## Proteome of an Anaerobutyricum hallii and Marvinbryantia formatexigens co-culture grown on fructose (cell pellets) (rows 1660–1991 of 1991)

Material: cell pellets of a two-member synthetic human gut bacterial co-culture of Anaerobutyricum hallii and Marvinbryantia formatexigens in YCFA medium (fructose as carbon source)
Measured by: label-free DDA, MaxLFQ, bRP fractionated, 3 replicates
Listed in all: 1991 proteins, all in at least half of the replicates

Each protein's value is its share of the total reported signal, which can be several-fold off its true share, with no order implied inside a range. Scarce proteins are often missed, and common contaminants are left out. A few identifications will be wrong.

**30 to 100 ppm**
CS1A02G274400.1
CS1B02G249000.1
CS2B02G501000.1.cds1
CS3B02G185500.1.cds1
CS4A02G453800.1.cds1
CS4B02G328000.1.cds1
CS5D02G019800.1
CS7D02G031800.1.cds1
CS7D02G032000.1.cds1
CS7D02G083700.1.cds1
EET58241.1 (4Fe-4S binding domain protein) from Marvinbryantia formatexigens
EET58283.1 (alcohol dehydrogenase, iron-dependent) from Marvinbryantia formatexigens
EET58395.1 (response regulator receiver domain protein) from Marvinbryantia formatexigens
EET58398.1 (transcriptional regulator, Sir2 family) from Marvinbryantia formatexigens
EET58503.1 (polyprenyl synthetase) from Marvinbryantia formatexigens
EET58504.1 (1-deoxy-D-xylulose-5-phosphate synthase) from Marvinbryantia formatexigens
EET58553.1 (bifunctional protein FolC) from Marvinbryantia formatexigens
EET58622.1 (putative DNA gyrase, A subunit) from Marvinbryantia formatexigens
EET58764.1 (ATPase family associated with various cellular activities (AAA)) from Marvinbryantia formatexigens
EET58856.1 (hypothetical protein BRYFOR_09144) from Marvinbryantia formatexigens
EET59147.1 (glycosyl hydrolase family 3 N-terminal domain protein) from Marvinbryantia formatexigens
EET59150.1 (hypothetical protein BRYFOR_08864) from Marvinbryantia formatexigens
EET59288.1 (ABC transporter, ATP-binding protein) from Marvinbryantia formatexigens
EET59309.1 (preprotein translocase, SecG subunit) from Marvinbryantia formatexigens
EET59580.1 (adapter protein MecA 2 family protein) from Marvinbryantia formatexigens
EET59730.1 (YbaK/proline--tRNA ligase associated domain protein) from Marvinbryantia formatexigens
EET59754.1 (cupin domain protein) from Marvinbryantia formatexigens
EET59777.1 (hypothetical protein BRYFOR_08149) from Marvinbryantia formatexigens
EET60000.1 (DNA-binding helix-turn-helix protein) from Marvinbryantia formatexigens
EET60011.1 (ribosome biogenesis GTPase Era) from Marvinbryantia formatexigens
EET60044.1 (putative neutral zinc metallopeptidase) from Marvinbryantia formatexigens
EET60285.1 (phosphopyruvate hydratase) from Marvinbryantia formatexigens
EET60414.1 (hypothetical protein BRYFOR_07610) from Marvinbryantia formatexigens
EET60442.1 (carbohydrate binding domain protein) from Marvinbryantia formatexigens
EET60574.1 (hypothetical protein BRYFOR_07392) from Marvinbryantia formatexigens
EET60577.1 (glycosyl transferase, family 2/glycosyl transferase family 8) from Marvinbryantia formatexigens
EET60629.1 (formate--tetrahydrofolate ligase) from Marvinbryantia formatexigens
EET60702.1 (BMC domain protein) from Marvinbryantia formatexigens
EET60908.1 (ATP-dependent metallopeptidase HflB) from Marvinbryantia formatexigens
EET60963.1 (hydrogenase maturation GTPase HydF) from Marvinbryantia formatexigens
EET60977.1 (hypothetical protein BRYFOR_07044) from Marvinbryantia formatexigens
EET61037.1 (Holliday junction DNA helicase RuvA) from Marvinbryantia formatexigens
EET61061.1 (RelA/SpoT domain protein) from Marvinbryantia formatexigens
EET61187.1 (putative phosphoglycolate phosphatase, bacterial) from Marvinbryantia formatexigens
EET61197.1 (ABC transporter, ATP-binding protein) from Marvinbryantia formatexigens
EET61208.1 (septum formation protein Maf) from Marvinbryantia formatexigens
EET61519.1 (Beta-eliminating lyase) from Marvinbryantia formatexigens
EET61562.1 (D-tyrosyl-tRNA(Tyr) deacylase) from Marvinbryantia formatexigens
EET61584.1 (FAD dependent oxidoreductase) from Marvinbryantia formatexigens
EET61588.1 (DNA mismatch repair domain protein) from Marvinbryantia formatexigens
EET61685.1 (acyl-phosphate glycerol 3-phosphate acyltransferase) from Marvinbryantia formatexigens
EET61707.1 (ribonuclease III) from Marvinbryantia formatexigens
EET61870.1 (radical SAM domain protein) from Marvinbryantia formatexigens
EET62029.1 (S-adenosylmethionine-dependent methyltransferase, YraL family) from Marvinbryantia formatexigens
EET62177.1 (ATP-grasp domain protein) from Marvinbryantia formatexigens
EET62336.1 (hypothetical protein BRYFOR_05369) from Marvinbryantia formatexigens
EET62353.1 (hypothetical protein BRYFOR_05386) from Marvinbryantia formatexigens
EET62561.1 (putative endonuclease III) from Marvinbryantia formatexigens
EET62652.1 (putative N-acetylneuraminate lyase) from Marvinbryantia formatexigens
EET62700.1 (bacterial transferase hexapeptide repeat protein) from Marvinbryantia formatexigens
EET62800.1 (EDD domain protein, DegV family) from Marvinbryantia formatexigens
EET62874.1 (ABC transporter, ATP-binding protein) from Marvinbryantia formatexigens
EET62961.1 (hypothetical protein BRYFOR_05312) from Marvinbryantia formatexigens
WP_005349917.1 (sodium ion-translocating decarboxylase subunit beta) from Anaerobutyricum hallii
WP_005931436.1 (sugar kinase) from Faecalibacterium prausnitzii
WP_005935035.1 (hypothetical protein)
WP_021906148.1 (chromosomal replication initiator protein DnaA)
WP_021906195.1 (anaerobic ribonucleoside-triphosphate reductase)
WP_021906222.1 (precorrin-8X methylmutase)
WP_021907350.1 (Asp23/Gls24 family envelope stress response protein)
WP_021907478.1 (transcriptional repressor LexA)
WP_021907578.1 (arginine repressor)
WP_021907921.1 (RnfABCDGE type electron transport complex subunit G)
WP_021907927.1 (transcriptional repressor NrdR)
WP_021908181.1 (trpR family protein YerC/YecD)
WP_021908341.1 (threonylcarbamoyl-AMP synthase) from Anaerobutyricum hallii
WP_096238890.1 (DNA topoisomerase III) from Anaerobutyricum hallii
WP_096238918.1 (tRNA (guanosine(46)-N7)-methyltransferase TrmB)
WP_096238979.1 (hydroxymethylbilane synthase) from Anaerobutyricum hallii
WP_096239014.1 (methylenetetrahydrofolate reductase) from Anaerobutyricum hallii
WP_096239025.1 (HPr family phosphocarrier protein)
WP_096239039.1 (endolytic transglycosylase MltG)
WP_096239056.1 (iron-containing alcohol dehydrogenase) from Anaerobutyricum hallii
WP_096239060.1 (UDP-N-acetylmuramate dehydrogenase) from Anaerobutyricum hallii
WP_096239259.1 (AAA family ATPase) from Anaerobutyricum hallii
WP_096239300.1 (serine/threonine transporter SstT) from Anaerobutyricum hallii
WP_096239408.1 (pyridoxamine kinase) from Anaerobutyricum hallii
WP_096239536.1 (tryptophan synthase subunit beta)
WP_096239594.1 (phosphoribosyl-AMP cyclohydrolase) from Anaerobutyricum hallii
WP_096239681.1 (glutamate 5-kinase)
WP_096239802.1 (NAD(+)/NADH kinase) from Anaerobutyricum hallii
WP_096239865.1 (dihydropteroate synthase) from Anaerobutyricum hallii
WP_096240237.1 (ATP-dependent Clp protease ATP-binding subunit)
WP_096240911.1 (NAD(+) synthase) from Anaerobutyricum hallii
WP_096240963.1 (hypothetical protein) from Anaerobutyricum hallii
WP_096241106.1 (N-acetylmuramoyl-L-alanine amidase) from Anaerobutyricum hallii
WP_096241173.1 (sugar ABC transporter ATP-binding protein) from Anaerobutyricum hallii
WP_096241262.1 (endonuclease MutS2) from Anaerobutyricum hallii
WP_096241277.1 (asparagine--tRNA ligase) from Anaerobutyricum hallii
WP_096241363.1 (MazG family protein)
WP_096241376.1 (aminoacyl-tRNA hydrolase) from Anaerobutyricum hallii
WP_096241445.1 (DUF1002 domain-containing protein) from Anaerobutyricum hallii
WP_096241517.1 (tRNA preQ1(34) S-adenosylmethionine ribosyltransferase-isomerase QueA) from Anaerobutyricum hallii
WP_096241559.1 (MurR/RpiR family transcriptional regulator)

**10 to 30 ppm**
CS1A02G007400.1.cds1
CS1D02G263400.1
CS2B02G181600.1
CS3A02G305400.1
CS4B02G328100.1.cds1
CS4D02G018500.1
CS4D02G325000.1.cds1
CS7A02G035500.1.cds1
CS7A02G316200.1
CS7D02G000300.1.cds1
EET58136.1 (O-Glycosyl hydrolase family 30) from Marvinbryantia formatexigens
EET58161.1 (4-hydroxy-3-methylbut-2-enyl diphosphate reductase) from Marvinbryantia formatexigens
EET58237.1 (shikimate kinase) from Marvinbryantia formatexigens
EET58297.1 (aspartyl/glutamyl-tRNA(Asn/Gln) amidotransferase, A subunit) from Marvinbryantia formatexigens
EET58516.1 (ribonuclease HI) from Marvinbryantia formatexigens
EET58557.1 (2-amino-4-hydroxy-6-hydroxymethyldihydropteridine diphosphokinase) from Marvinbryantia formatexigens
EET58564.1 (ATP-grasp domain protein) from Marvinbryantia formatexigens
EET58607.1 (ABC transporter, solute-binding protein) from Marvinbryantia formatexigens
EET58648.1 (ABC transporter, ATP-binding protein) from Marvinbryantia formatexigens
EET58757.1 (hypothetical protein BRYFOR_09216) from Marvinbryantia formatexigens
EET58790.1 (transcriptional regulator, GntR family) from Marvinbryantia formatexigens
EET58797.1 (mannitol dehydrogenase domain protein) from Marvinbryantia formatexigens
EET58825.1 (hypothetical protein BRYFOR_09285) from Marvinbryantia formatexigens
EET58886.1 (hypothetical protein BRYFOR_09175) from Marvinbryantia formatexigens
EET58888.1 (hypothetical protein BRYFOR_09177) from Marvinbryantia formatexigens
EET58901.1 (chromosomal replication initiator protein DnaA) from Marvinbryantia formatexigens
EET58911.1 (Alpha-L-rhamnosidase N-terminal domain protein) from Marvinbryantia formatexigens
EET58926.1 (hypothetical protein BRYFOR_09032) from Marvinbryantia formatexigens
EET58962.1 (DNA (cytosine-5-)-methyltransferase) from Marvinbryantia formatexigens
EET59135.1 (ABC transporter, ATP-binding protein) from Marvinbryantia formatexigens
EET59136.1 (hypothetical protein BRYFOR_08850) from Marvinbryantia formatexigens
EET59148.1 (glycosyl hydrolase family 3 N-terminal domain protein) from Marvinbryantia formatexigens
EET59169.1 (4Fe-4S binding domain protein) from Marvinbryantia formatexigens
EET59179.1 (recombination factor protein RarA) from Marvinbryantia formatexigens
EET59195.1 (TIGR00268 family protein) from Marvinbryantia formatexigens
EET59291.1 (hypothetical protein BRYFOR_08813) from Marvinbryantia formatexigens
EET59375.1 (phosphoglycerate mutase family protein) from Marvinbryantia formatexigens
EET59406.1 (ABC transporter, solute-binding protein) from Marvinbryantia formatexigens
EET59509.1 (ACT domain protein) from Marvinbryantia formatexigens
EET59510.1 (hypothetical protein BRYFOR_08602) from Marvinbryantia formatexigens
EET59618.1 (sortase B signal domain, QVPTGV class) from Marvinbryantia formatexigens
EET59630.1 (hypothetical protein BRYFOR_08488) from Marvinbryantia formatexigens
EET59697.1 (lipid kinase, YegS/Rv2252/BmrU family) from Marvinbryantia formatexigens
EET59700.1 (tRNA (guanine-N(7)-)-methyltransferase) from Marvinbryantia formatexigens
EET59760.1 (putative saccharopine dehydrogenase) from Marvinbryantia formatexigens
EET59778.1 (acetyltransferase, GNAT family) from Marvinbryantia formatexigens
EET59797.1 (hypothetical protein BRYFOR_08171) from Marvinbryantia formatexigens
EET59806.1 (bacterial group 2 Ig-like protein) from Marvinbryantia formatexigens
EET59820.1 (anthranilate phosphoribosyltransferase) from Marvinbryantia formatexigens
EET59829.1 (ATPase family associated with various cellular activities (AAA)) from Marvinbryantia formatexigens
EET59867.1 (hypothetical protein BRYFOR_08241) from Marvinbryantia formatexigens
EET59885.1 (hypothetical protein BRYFOR_08008) from Marvinbryantia formatexigens
EET59942.1 (hypothetical protein BRYFOR_08066) from Marvinbryantia formatexigens
EET59963.1 (ABC transporter, substrate-binding protein, family 5) from Marvinbryantia formatexigens
EET60037.1 (hypothetical protein BRYFOR_07888) from Marvinbryantia formatexigens
EET60038.1 (hypothetical protein BRYFOR_07889) from Marvinbryantia formatexigens
EET60046.1 (23S rRNA m2A2503 methyltransferase) from Marvinbryantia formatexigens
EET60051.1 (thiamine diphosphokinase) from Marvinbryantia formatexigens
EET60126.1 (hypothetical protein BRYFOR_07977) from Marvinbryantia formatexigens
EET60177.1 (AMP-binding enzyme) from Marvinbryantia formatexigens
EET60202.1 (RNAse H domain protein, YqgF family) from Marvinbryantia formatexigens
EET60225.1 (hypothetical protein BRYFOR_07785) from Marvinbryantia formatexigens
EET60244.1 (prephenate dehydrogenase) from Marvinbryantia formatexigens
EET60270.1 (GroES-like protein) from Marvinbryantia formatexigens
EET60278.1 (glycosyl hydrolase family 38 C-terminal domain protein) from Marvinbryantia formatexigens
EET60283.1 (ABC transporter, ATP-binding protein) from Marvinbryantia formatexigens
EET60439.1 (hypothetical protein BRYFOR_07635) from Marvinbryantia formatexigens
EET60450.1 (N-acetylmuramoyl-L-alanine amidase) from Marvinbryantia formatexigens
EET60452.1 (hypothetical protein BRYFOR_07648) from Marvinbryantia formatexigens
EET60468.1 (transcriptional regulator, TetR family) from Marvinbryantia formatexigens
EET60483.1 (hypothetical protein BRYFOR_07679) from Marvinbryantia formatexigens
EET60485.1 (LICD family protein) from Marvinbryantia formatexigens
EET60566.1 (hypothetical protein BRYFOR_07384) from Marvinbryantia formatexigens
EET60578.1 (hypothetical protein BRYFOR_07396) from Marvinbryantia formatexigens
EET60579.1 (hypothetical protein BRYFOR_07397) from Marvinbryantia formatexigens
EET60636.1 (hypothetical protein BRYFOR_07461) from Marvinbryantia formatexigens
EET60655.1 (ABC transporter, ATP-binding protein) from Marvinbryantia formatexigens
EET60662.1 (glycosyltransferase, group 2 family protein) from Marvinbryantia formatexigens
EET60669.1 (hypothetical protein BRYFOR_07494) from Marvinbryantia formatexigens
EET60685.1 (glycosyl hydrolase family 2, sugar binding domain protein) from Marvinbryantia formatexigens
EET60698.1 (acetyltransferase, GNAT family) from Marvinbryantia formatexigens
EET60706.1 (ethanolamine utilization protein EutJ family protein) from Marvinbryantia formatexigens
EET60708.1 (putative ATP:cob(I)alamin adenosyltransferase) from Marvinbryantia formatexigens
EET60724.1 (hypothetical protein BRYFOR_07186) from Marvinbryantia formatexigens
EET60725.1 (hydrolase, NUDIX family) from Marvinbryantia formatexigens
EET60728.1 (acetyltransferase, GNAT family) from Marvinbryantia formatexigens
EET60777.1 (hypothetical protein BRYFOR_07240) from Marvinbryantia formatexigens
EET60779.1 (ABC transporter, ATP-binding protein) from Marvinbryantia formatexigens
EET60917.1 (potassium transporter peripheral membrane component) from Marvinbryantia formatexigens
EET60918.1 (TrkA N-terminal domain protein) from Marvinbryantia formatexigens
EET60926.1 (ABC transporter, ATP-binding protein) from Marvinbryantia formatexigens
EET60956.1 (hydrolase, NUDIX family) from Marvinbryantia formatexigens
EET61001.1 (hypothetical protein BRYFOR_07068) from Marvinbryantia formatexigens
EET61063.1 (NOL1/NOP2/sun family protein) from Marvinbryantia formatexigens
EET61064.1 (pseudouridylate synthase) from Marvinbryantia formatexigens
EET61450.1 (branched-chain amino acid ABC transporter, permease protein) from Marvinbryantia formatexigens
EET61461.1 (HDIG domain protein) from Marvinbryantia formatexigens
EET61531.1 (response regulator receiver domain protein) from Marvinbryantia formatexigens
EET61532.1 (putative RNA methyltransferase, TrmH family, group 2) from Marvinbryantia formatexigens
EET61564.1 (pseudouridine synthase, RluA family) from Marvinbryantia formatexigens
EET61573.1 (serine-type D-Ala-D-Ala carboxypeptidase) from Marvinbryantia formatexigens
EET61585.1 (flavoprotein family protein) from Marvinbryantia formatexigens
EET61590.1 (tRNA-i(6)A37 thiotransferase enzyme MiaB) from Marvinbryantia formatexigens
EET61592.1 (5-formyltetrahydrofolate cyclo-ligase) from Marvinbryantia formatexigens
EET61594.1 (glutamate 5-kinase) from Marvinbryantia formatexigens
EET61678.1 (hypothetical protein BRYFOR_06361) from Marvinbryantia formatexigens
EET61690.1 (conserved hypothetical protein, YfiH family) from Marvinbryantia formatexigens
EET61697.1 (tRNA (guanine-N(1)-)-methyltransferase) from Marvinbryantia formatexigens
EET61705.1 (RecF/RecN/SMC N-terminal domain protein) from Marvinbryantia formatexigens
EET61775.1 (hypothetical protein BRYFOR_06459) from Marvinbryantia formatexigens
EET61819.1 (hypothetical protein BRYFOR_06011) from Marvinbryantia formatexigens
EET61820.1 (hypothetical protein BRYFOR_06012) from Marvinbryantia formatexigens
EET61853.1 (DNA-binding helix-turn-helix protein) from Marvinbryantia formatexigens
EET61854.1 (HAD hydrolase, family IA, variant 3) from Marvinbryantia formatexigens
EET61856.1 (LysR substrate binding domain protein) from Marvinbryantia formatexigens
EET61864.1 (hypothetical protein BRYFOR_06056) from Marvinbryantia formatexigens
EET61933.1 (hypothetical protein BRYFOR_06125) from Marvinbryantia formatexigens
EET61944.1 (hypothetical protein BRYFOR_06138) from Marvinbryantia formatexigens
EET62011.1 (hypothetical protein BRYFOR_06205) from Marvinbryantia formatexigens
EET62013.1 (FCD domain protein) from Marvinbryantia formatexigens
EET62039.1 (hypothetical protein BRYFOR_05702) from Marvinbryantia formatexigens
EET62061.1 (hypothetical protein BRYFOR_05724) from Marvinbryantia formatexigens
EET62064.1 (hypothetical protein BRYFOR_05727) from Marvinbryantia formatexigens
EET62114.1 (family 4 glycosyl hydrolase) from Marvinbryantia formatexigens
EET62164.1 (UDP-N-acetylglucosamine 1-carboxyvinyltransferase) from Marvinbryantia formatexigens
EET62175.1 (WbqC-like protein) from Marvinbryantia formatexigens
EET62180.1 (glycosyltransferase, group 2 family protein) from Marvinbryantia formatexigens
EET62262.1 (hypothetical protein BRYFOR_05926) from Marvinbryantia formatexigens
EET62346.1 (putative Glutamyl-tRNA reductase) from Marvinbryantia formatexigens
EET62387.1 (DNA-binding helix-turn-helix protein) from Marvinbryantia formatexigens
EET62451.1 (hypothetical protein BRYFOR_05486) from Marvinbryantia formatexigens
EET62456.1 (hypothetical protein BRYFOR_05491) from Marvinbryantia formatexigens
EET62529.1 (uridine kinase) from Marvinbryantia formatexigens
EET62565.1 (hydrolase, NUDIX family) from Marvinbryantia formatexigens
EET62592.1 (1,3-beta-galactosyl-N-acetylhexosamine phosphorylase) from Marvinbryantia formatexigens
EET62595.1 (ABC transporter, solute-binding protein) from Marvinbryantia formatexigens
EET62613.1 (GTP-binding protein HflX) from Marvinbryantia formatexigens
EET62651.1 (dihydrodipicolinate synthetase family) from Marvinbryantia formatexigens
EET62663.1 (L-arabinose transport system permease protein AraP) from Marvinbryantia formatexigens
EET62697.1 (glycerol kinase) from Marvinbryantia formatexigens
EET62741.1 (putative sgc region protein SgcQ) from Marvinbryantia formatexigens
EET62799.1 (amino acid carrier protein) from Marvinbryantia formatexigens
EET62803.1 (putative glycogen debranching enzyme GlgX) from Marvinbryantia formatexigens
EET62843.1 (ROK family protein) from Marvinbryantia formatexigens
EET62905.1 (histidine kinase A domain protein) from Marvinbryantia formatexigens
EET62955.1 (glycosyl hydrolase family 20, catalytic domain protein) from Marvinbryantia formatexigens
WP_005360232.1 (GTP pyrophosphokinase family protein)
WP_005928694.1 (N-acetylglucosamine-6-phosphate deacetylase) from Faecalibacterium prausnitzii
WP_005930269.1 (F0F1 ATP synthase subunit alpha) from Faecalibacterium prausnitzii
WP_006857946.1 (PLP-dependent transferase) from Roseburia intestinalis
WP_006858140.1 (cold-shock protein) from Roseburia intestinalis
WP_021906443.1 (trpR family protein YerC/YecD)
WP_021906796.1 (bifunctional (p)ppGpp synthetase/guanosine-3',5'-bis(diphosphate) 3'-pyrophosphohydrolase)
WP_021906799.1 (DUF2156 domain-containing protein)
WP_021907212.1 (thymidylate synthase)
WP_021907325.1 (NAD-dependent protein deacylase) from Anaerobutyricum hallii
WP_021907388.1 (aspartate 1-decarboxylase) from Anaerobutyricum hallii
WP_021907434.1 (GntR family transcriptional regulator)
WP_021907469.1 (DUF2344 domain-containing protein)
WP_021908066.1 (hypothetical protein)
WP_021908254.1 (NAD(P)H-dependent oxidoreductase subunit E) from Anaerobutyricum hallii
WP_055195251.1 (elongation factor G) from Roseburia intestinalis
WP_096238852.1 (alanine racemase) from Anaerobutyricum hallii
WP_096238919.1 (HAD family phosphatase) from Anaerobutyricum hallii
WP_096238929.1 (cupin domain-containing protein) from Anaerobutyricum hallii
WP_096238956.1 (nucleoid-associated protein) from Anaerobutyricum hallii
WP_096239009.1 (LTA synthase family protein) from Anaerobutyricum hallii
WP_096239016.1 (GTP cyclohydrolase I FolE) from Anaerobutyricum hallii
WP_096239053.1 (2-hydroxyacyl-CoA dehydratase) from Anaerobutyricum hallii
WP_096239058.1 (ATP-dependent zinc metalloprotease FtsH) from Anaerobutyricum hallii
WP_096239061.1 (RNase adapter RapZ) from Anaerobutyricum hallii
WP_096239071.1 (hypothetical protein) from Anaerobutyricum hallii
WP_096239105.1 (hypothetical protein) from Anaerobutyricum hallii
WP_096239123.1 (23S rRNA (uracil(1939)-C(5))-methyltransferase RlmD) from Anaerobutyricum hallii
WP_096239303.1 (transcription elongation factor GreA) from Anaerobutyricum hallii
WP_096239308.1 (ribulokinase)
WP_096239395.1 (heavy metal translocating P-type ATPase) from Anaerobutyricum hallii
WP_096239428.1 (ribosome biogenesis GTPase YlqF)
WP_096239441.1 (cytochrome b/b6 domain-containing protein)
WP_096239456.1 (amino acid ABC transporter ATP-binding protein)
WP_096239554.1 (glycosyl transferase family 2) from Anaerobutyricum hallii
WP_096239585.1 (acyl--CoA ligase)
WP_096239604.1 (phosphate starvation-inducible protein PhoH)
WP_096239725.1 (molybdopterin-binding protein)
WP_096239781.1 (signal recognition particle-docking protein FtsY)
WP_096239845.1 (NUDIX hydrolase) from Anaerobutyricum hallii
WP_096239863.1 (bifunctional homocysteine S-methyltransferase/methylenetetrahydrofolate reductase)
WP_096239979.1 (hypothetical protein)
WP_096239987.1 (fructose-6-phosphate aldolase) from Anaerobutyricum hallii
WP_096240396.1 (glucosamine-6-phosphate deaminase) from Anaerobutyricum hallii
WP_096240398.1 (elongation factor 4)
WP_096240412.1 (heat-inducible transcription repressor HrcA)
WP_096240447.1 (amino acid ABC transporter permease) from Anaerobutyricum hallii
WP_096240475.1 (16S rRNA (cytosine(1402)-N(4))-methyltransferase RsmH) from Anaerobutyricum hallii
WP_096240719.1 (orotate phosphoribosyltransferase) from Anaerobutyricum hallii
WP_096240736.1 (aminopeptidase) from Anaerobutyricum hallii
WP_096240869.1 (tRNA (adenosine(37)-N6)-threonylcarbamoyltransferase complex transferase subunit TsaD) from Anaerobutyricum hallii
WP_096240962.1 (C69 family dipeptidase) from Anaerobutyricum hallii
WP_096241004.1 (excinuclease ABC subunit UvrA) from Anaerobutyricum hallii
WP_096241097.1 (tRNA 2-thiouridine(34) synthase MnmA) from Anaerobutyricum hallii
WP_096241139.1 (ATP synthase F1 subunit gamma) from Anaerobutyricum hallii
WP_096241180.1 (TetR family transcriptional regulator)
WP_096241182.1 (threonine--tRNA ligase)
WP_096241540.1 (16S rRNA (cytosine(967)-C(5))-methyltransferase RsmB) from Anaerobutyricum hallii
WP_096241561.1 (50S ribosomal protein L7ae)
WP_096241563.1 (bifunctional oligoribonuclease/PAP phosphatase NrnA)
WP_096241605.1 (N-acetylmannosamine-6-phosphate 2-epimerase) from Anaerobutyricum hallii
WP_096241644.1 (tRNA (N6-isopentenyl adenosine(37)-C2)-methylthiotransferase MiaB) from Anaerobutyricum hallii
WP_096241661.1 (NAD-dependent DNA ligase LigA) from Anaerobutyricum hallii
WP_096241729.1 (tRNA uridine-5-carboxymethylaminomethyl(34) synthesis GTPase MnmE) from Anaerobutyricum hallii
WP_154581171.1 (cobyric acid synthase)
WP_157908524.1 (D-alanyl-D-alanine carboxypeptidase) from Anaerobutyricum hallii
WP_157908542.1 (hypothetical protein) from Anaerobutyricum hallii
WP_157908544.1 (biotin/lipoyl-binding protein) from Anaerobutyricum hallii
WP_157908571.1 (hypothetical protein) from Anaerobutyricum hallii

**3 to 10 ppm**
CS4B02G020300.1
EET58108.1 (nucleotide sugar dehydrogenase) from Marvinbryantia formatexigens
EET59096.1 (hypothetical protein BRYFOR_09005) from Marvinbryantia formatexigens
EET59396.1 (cell wall-binding repeat protein) from Marvinbryantia formatexigens
EET59964.1 (ABC transporter, ATP-binding protein) from Marvinbryantia formatexigens
EET60302.1 (hypothetical protein BRYFOR_07498) from Marvinbryantia formatexigens
EET60978.1 (pseudouridylate synthase) from Marvinbryantia formatexigens
EET62682.1 (ABC transporter, solute-binding protein) from Marvinbryantia formatexigens
WP_005351652.1 (sulfate adenylyltransferase subunit CysD)
WP_096241276.1 (VWA domain-containing protein) from Anaerobutyricum hallii
WP_096241305.1 (hypothetical protein) from Anaerobutyricum hallii
WP_096241544.1 (ABC transporter ATP-binding protein)

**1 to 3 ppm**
EET61694.1 (signal peptidase I)